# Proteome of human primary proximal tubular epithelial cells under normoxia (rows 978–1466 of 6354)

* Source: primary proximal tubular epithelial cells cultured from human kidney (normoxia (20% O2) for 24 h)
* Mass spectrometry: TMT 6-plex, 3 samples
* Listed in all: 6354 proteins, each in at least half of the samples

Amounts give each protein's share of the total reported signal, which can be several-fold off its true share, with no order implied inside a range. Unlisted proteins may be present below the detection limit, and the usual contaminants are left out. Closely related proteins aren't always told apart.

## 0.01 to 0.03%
* ABCA1 [O95477]
* ABCB7 [O75027]
* ABCB8 [Q9NUT2]
* ABCE1 [P61221]
* ABHD12 [Q8N2K0]
* ACAD10 [Q6JQN1]
* ACAD11 [Q709F0]
* ACADS [P16219]
* ACBD5 [Q5T8D3]
* ACOT13 [Q9NPJ3]
* ACOT2 [P49753]
* ACSF3 [Q4G176]
* ACTR1A [P61163]
* ACTR2 [P61160]
* ADAM17 [P78536]
* ADAM9 [Q13443]
* AGPAT3 [Q9NRZ7]
* AHCY [P23526]
* AIF1L [Q9BQI0]
* AIMP1 [Q12904]
* ALDH3A2 [P51648]
* ANXA3 [P12429]
* AP1B1 [Q10567]
* AP2S1 [M0QYZ2]
* AP3D1 [O14617]
* API5 [Q9BZZ5]
* APP [P05067]
* ARCN1 [B0YIW6]
* ARF6 [P62330]
* ARGLU1 [Q9NWB6]
* ARHGDIA [P52565]
* ARMCX3 [Q9UH62]
* ARPC1B [O15143]
* ASCC3 [Q8N3C0]
* ATAD1 [Q8NBU5]
* ATP5F1D [P30049]
* ATP5J2-PTCD1 [G3V325]
* ATP5PF [P18859]
* ATP6V1C1 [P21283]
* ATRX [P46100]
* BAG2 [O95816]
* BCAP29 [Q9UHQ4]
* BCL2L13 [Q9BXK5]
* BCS1L [Q9Y276]
* BDH1 [Q02338]
* BMS1 [Q14692]
* BOP1 [Q14137]
* BZW1 [Q7L1Q6]
* CAD [P27708]
* CALD1 [Q05682]
* CAPG [P40121]
* CAST [P20810]
* CBX3 [Q13185]
* CCDC51 [Q96ER9]
* CCDC90B [Q9GZT6]
* CD59 [P13987]
* CDC37 [Q16543]
* CDC42 [P60953]
* CDC5L [Q99459]
* CDCP1 [Q9H5V8]
* CELF1 [G5EA30]
* CEMIP2 [Q9UHN6]
* CHD4 [Q14839]
* CHMP4B [Q9H444]
* CHP1 [Q99653]
* CISD2 [Q8N5K1]
* CLCC1 [Q96S66]
* CLIC4 [Q9Y696]
* CLPB [Q9H078]
* CLPP [Q16740]
* CLPTM1 [O96005]
* CLTB [P09497]
* CNN2 [B4DUT8]
* CNN3 [Q15417]
* COTL1 [Q14019]
* COX7A2 [H0UI06]
* CPM [P14384]
* CPSF7 [Q8N684]
* CRAT [P43155]
* CRNKL1 [Q9BZJ0]
* CSDE1 [O75534]
* CSE1L [P55060]
* CSNK2A1 [Q5U5J2]
* CTSC [P53634]
* CTSZ [Q9UBR2]
* CTTN [Q14247]
* CUL1 [Q13616]
* CUL4B [Q13620]
* CUX1 [Q13948]
* CYC1 [P08574]
* CYFIP1 [Q7L576]
* CYP20A1 [Q6UW02]
* CYP51A1 [Q16850]
* DAPK1 [P53355]
* DCBLD2 [Q96PD2]
* DCN [P07585]
* DDX46 [Q7L014]
* DHRS4 [Q9BTZ2]
* DHRS7 [Q9Y394]
* DHRS7B [Q6IAN0]
* DHTKD1 [Q96HY7]
* DHX30 [Q7L2E3]
* DNAJA3 [Q96EY1]
* DNAJC1 [Q96KC8]
* DNAJC19 [Q96DA6]
* DNAJC8 [O75937]
* DOCK7 [Q96N67]
* DPM1 [H0Y368]
* DTYMK [P23919]
* EARS2 [Q5JPH6]
* EEF1A2 [Q05639]
* EEF1B2 [P24534]
* EHBP1 [Q8NDI1]
* EHD2 [Q9NZN4]
* EHD4 [Q9H223]
* EIF2S2 [P20042]
* EIF2S3 [P41091]
* EIF3B [P55884]
* EIF3L [B0QY89]
* ELMOD2 [Q8IZ81]
* EMC7 [Q9NPA0]
* ENDOD1 [O94919]
* EPB41L3 [Q9Y2J2]
* EPDR1 [Q9UM22]
* ERLEC1 [Q96DZ1]
* ETHE1 [O95571]
* EWSR1 [Q01844]
* F5H5P2 (2-oxoisovalerate dehydrogenase subunit alpha)
* FAF2 [Q96CS3]
* FAHD2A [Q96GK7]
* FBN1 [P35555]
* FECH [P22830]
* FERMT2 [Q96AC1]
* FIS1 [Q9Y3D6]
* FKBP3 [Q00688]
* FKBP4 [Q02790]
* FKBP5 [Q13451]
* FLII [Q13045]
* FOXRED1 [Q96CU9]
* FTL [P02792]
* FUT8 [Q9BYC5]
* FYTTD1 [Q96QD9]
* GAA [P10253]
* GADD45GIP1 [Q8TAE8]
* GART [P22102]
* GBF1 [Q92538]
* GCDH [Q92947]
* GET3 [O43681]
* GFM2 [Q969S9]
* GFPT1 [Q06210]
* GHITM [Q9H3K2]
* GNAQ [P50148]
* GNB2 [P62879]
* GNG12 [Q9UBI6]
* GNL3 [Q9BVP2]
* GOLGA5 [Q8TBA6]
* GRHPR [Q9UBQ7]
* GRN [P28799]
* GSR [P00390]
* GTF2I [P78347]
* H1-0 [P07305]
* H3-7 [Q5TEC6]
* HACL1 [Q9UJ83]
* HARS1 [P12081]
* HARS2 [P49590]
* HCCS [P53701]
* HDGF [P51858]
* HDGFL2 [Q7Z4V5]
* HLA-C [P10321]
* HMGN4 [O00479]
* HNRNPH2 [P55795]
* HOGA1 [Q86XE5]
* HSD17B11 [Q8NBQ5]
* HSDL1 [Q3SXM5]
* HSPB1 [P04792]
* HSPH1 [Q92598]
* HTATIP2 [Q9BUP3]
* HUWE1 [Q7Z6Z7]
* IDH1 [O75874]
* IK [Q13123]
* IPO5 [O00410]
* ITGA2 [P17301]
* ITGA5 [P08648]
* ITGB5 [P18084]
* ITPRID2 [P28290]
* KHDRBS1 [Q07666]
* KIDINS220 [Q9ULH0]
* KIF5B [P33176]
* LAD1 [O00515]
* LAMB2 [P55268]
* LARP7 [Q4G0J3]
* LAS1L [Q9Y4W2]
* LASP1 [Q14847]
* LEMD3 [Q9Y2U8]
* LGALS3BP [Q08380]
* LIN7C [Q9NUP9]
* LPCAT1 [Q8NF37]
* LRPAP1 [P30533]
* M6PR [P20645]
* MAGOHB [Q96A72]
* MAGT1 [A0A087WU53]
* MAIP1 [Q8WWC4]
* MAN1B1 [Q9UKM7]
* MAN2A1 [Q16706]
* MAN2B1 [O00754]
* MANBA [O00462]
* MAPK1 [P28482]
* MBOAT7 [Q96N66]
* MCCC1 [Q96RQ3]
* MET [P08581]
* METAP1 [P53582]
* MFAP1 [P55081]
* MFN1 [Q8IWA4]
* MFN2 [O95140]
* MICU1 [F6XEV2]
* MIPEP [Q99797]
* MLYCD [O95822]
* MMAA [Q495G5]
* MOV10 [Q9HCE1]
* MOXD1 [Q6UVY6]
* MPHOSPH10 [O00566]
* MRPL12 [P52815]
* MRPL13 [Q9BYD1]
* MRPL17 [Q9NRX2]
* MRPL19 [P49406]
* MRPL38 [Q96DV4]
* MRPL44 [Q9H9J2]
* MRPL45 [A0A087X2D5]
* MRPL46 [Q9H2W6]
* MRPL47 [Q9HD33]
* MRPL58 [Q14197]
* MRPS15 [P82914]
* MRPS2 [Q9Y399]
* MRPS26 [Q9BYN8]
* MRPS31 [Q92665]
* MRPS34 [C9JJ19]
* MRPS35 [P82673]
* MRPS6 [P82932]
* MRPS7 [J3QLS3]
* MSI2 [Q96DH6]
* MTCH1 [Q9NZJ7]
* MTIF2 [P46199]
* MTX1 [Q13505]
* MTX2 [O75431]
* MYCBP2 [O75592]
* MYEF2 [Q9P2K5]
* MYO18A [Q92614]
* MYO1D [O94832]
* NADK2 [Q4G0N4]
* NAMPT [P43490]
* NAPG [Q99747]
* NCOA5 [Q9HCD5]
* NDUFA13 [Q9P0J0]
* NDUFA5 [Q16718]
* NDUFA6 [P56556]
* NDUFA7 [O95182]
* NDUFB10 [O96000]
* NDUFB5 [H0Y886]
* NDUFB6 [O95139]
* NDUFC2 [O95298]
* NDUFS8 [O00217]
* NDUFV2 [E7EPT4]
* NDUFV3 [P56181]
* NECTIN2 [Q92692]
* NEFL [P07196]
* NFS1 [Q9Y697]
* NHP2L1 [B1AHD1]
* NIBAN1 [Q9BZQ8]
* NIFK [Q9BYG3]
* NIPBL [Q6KC79]
* NIPSNAP2 [O75323]
* NIPSNAP3A [Q9UFN0]
* NMT1 [P30419]
* NOL11 [Q9H8H0]
* NOL6 [Q9H6R4]
* NPC2 [G3V3D1]
* NPTN [Q9Y639]
* NSDHL [Q15738]
* NUP107 [P57740]
* NUP160 [Q12769]
* NUP85 [Q9BW27]
* OCIAD1 [Q9NX40]
* OS9 [Q13438]
* OSBP [P22059]
* P3H3 [Q8IVL6]
* PABPC4 [Q13310]
* PALS2 [Q9NZW5]
* PAM [P19021]
* PARP4 [Q9UKK3]
* PCBP2 [Q15366]
* PDLIM4 [P50479]
* PDS5B [Q9NTI5]
* PECR [Q9BY49]
* PELP1 [C9JFV4]
* PEX11B [O96011]
* PEX14 [O75381]
* PFKL [P17858]
* PGD [P52209]
* PGM1 [P36871]
* PIEZO1 [Q92508]
* PIGS [Q96S52]
* PIGT [Q969N2]
* PLD3 [Q8IV08]
* PLIN3 [O60664]
* PNPLA6 [Q8IY17]
* POLR2A [P24928]
* POLR2B [P30876]
* PPHLN1 [F8W0Q9]
* PPIF [P30405]
* PPIG [Q13427]
* PPP1CA [P62136]
* PPP2R1A [P30153]
* PPT1 [P50897]
* PRDX2 [P32119]
* PRDX4 [Q13162]
* PRDX6 [P30041]
* PRKAR2A [P13861]
* PRMT1 [Q99873]
* PRORP [O15091]
* PSAT1 [Q9Y617]
* PSMA1 [P25786]
* PSMA3 [P25788]
* PSMA4 [P25789]
* PSMA6 [G3V5Z7]
* PSMA7 [O14818]
* PSMC2 [P35998]
* PSMC3 [P17980]
* PSMC5 [P62195]
* PSMD11 [O00231]
* PSMD13 [Q9UNM6]
* PSMD6 [Q15008]
* PSME1 [Q06323]
* PTPRM [P28827]
* PWP2 [Q15269]
* PXDN [Q92626]
* PYGB [P11216]
* QSOX2 [Q6ZRP7]
* RAB34 [A8MYQ9]
* RAB35 [Q15286]
* RAD50 [Q92878]
* RAP2B [P61225]
* RBM10 [P98175]
* RBM14 [Q96PK6]
* RBM4 [Q9BWF3]
* RBMS1 [P29558]
* RCC2 [Q9P258]
* RDH11 [Q8TC12]
* RDH14 [Q9HBH5]
* RFTN1 [Q14699]
* RHOG [P84095]
* RHOT2 [Q8IXI1]
* RMDN3 [Q96TC7]
* RNPS1 [Q15287]
* RPF2 [Q9H7B2]
* RPL18 [J3QQ67]
* RPL18A [Q02543]
* RPL27 [P61353]
* RPL28 [P46779]
* RPL31 [P62899]
* RPL32 [F8W727]
* RPL36 [Q9Y3U8]
* RPL37A [P61513]
* RPS10 [P46783]
* RPS12 [P25398]
* RPS17 [A0A075B716]
* RPS18 [P62269]
* RPS25 [P62851]
* RPS7 [P62081]
* RPSA [P08865]
* RRP1 [P56182]
* RRS1 [Q15050]
* RUVBL1 [Q9Y265]
* S100A16 [Q96FQ6]
* SART1 [O43290]
* SCCPDH [Q8NBX0]
* SCO1 [O75880]
* SCPEP1 [Q9HB40]
* SDCBP [G5EA09]
* SEC23A [Q15436]
* SEC24C [P53992]
* SEL1L [Q9UBV2]
* SEPTIN2 [Q15019]
* SEPTIN9 [Q9UHD8]
* SERPINE2 [P07093]
* SF3A3 [Q12874]
* SF3B6 [Q9Y3B4]
* SIRPA [P78324]
* SLC12A4 [Q9UP95]
* SLC12A9 [Q9BXP2]
* SLC16A1 [P53985]
* SLC25A10 [Q9UBX3]
* SLC25A20 [O43772]
* SLC25A22 [Q9H936]
* SLC27A4 [Q6P1M0]
* SLC30A9 [Q6PML9]
* SLC38A10 [Q9HBR0]
* SLMAP [Q14BN4]
* SMARCA1 [P28370]
* SMCHD1 [A6NHR9]
* SMS [P52788]
* SNTB1 [Q13884]
* SNTB2 [Q13425]
* SNW1 [Q13573]
* SNX6 [Q9UNH7]
* SOD1 [P00441]
* SPAG9 [A0A087X2D8]
* SPATA20 [Q8TB22]
* SRP68 [Q9UHB9]
* SRP72 [O76094]
* SRPRA [P08240]
* SRRM1 [A9Z1X7]
* SRSF3 [P84103]
* SSR3 [Q9UNL2]
* ST13 [P50502]
* STX12 [Q86Y82]
* STX18 [Q9P2W9]
* STX4 [Q12846]
* STX5 [Q13190]
* STXBP2 [Q15833]
* SUGP2 [M0R2Z9]
* SUPV3L1 [Q8IYB8]
* SYNE1 [Q8NF91]
* SYPL1 [Q16563]
* TAP2 [A0A087WYD6]
* TARDBP [Q13148]
* TARS1 [P26639]
* TARS2 [Q9BW92]
* TBL3 [Q12788]
* TGFBI [Q15582]
* THBS1 [P07996]
* THOC1 [A0A087WWS1]
* THOC5 [Q13769]
* TIAL1 [Q01085]
* TIMMDC1 [Q9NPL8]
* TJP2 [Q9UDY2]
* TM9SF1 [E9PSI1]
* TM9SF4 [Q92544]
* TMCO3 [Q6UWJ1]
* TMED5 [Q9Y3A6]
* TMF1 [P82094]
* TMX2 [Q9Y320]
* TNC [P24821]
* TNPO1 [Q92973]
* TOMM22 [Q9NS69]
* TPD52L2 [O43399]
* TPP2 [P29144]
* TRIM25 [Q14258]
* TRIM28 [Q13263]
* TRNT1 [Q96Q11]
* TRPV2 [Q9Y5S1]
* TST [Q16762]
* TTYH3 [Q9C0H2]
* TUBA4A [P68366]
* TXNIP [Q9H3M7]
* TXNRD1 [Q16881]
* TXNRD2 [Q9NNW7]
* U2SURP [O15042]
* UBA6 [A0AVT1]
* UBXN4 [Q92575]
* UGP2 [E7EUC7]
* UNC45A [Q9H3U1]
* UPF1 [Q92900]
* UQCC2 [Q9BRT2]
* USO1 [O60763]
* UTP15 [Q8TED0]
* UTP6 [Q9NYH9]
* VAMP7 [P51809]
* VARS1 [P26640]
* VLDLR [P98155]
* VPS13A [Q96RL7]
* VPS13C [Q709C8]
* VPS35 [Q96QK1]
* VPS45 [Q9NRW7]
* WARS1 [P23381]
* WDR12 [Q9GZL7]
* WDR18 [Q9BV38]
* WDR43 [Q15061]
* WDR46 [O15213]
* WDR75 [Q8IWA0]
* WFS1 [O76024]
* YARS2 [Q9Y2Z4]
* YLPM1 [P49750]
* YTHDC1 [J3QR07]
* YWHAG [P61981]
* YWHAH [Q04917]
* ZC3H18 [E7ERS3]
* ZFR [Q96KR1]
* ZNF326 [Q5BKZ1]
* ZW10 [O43264]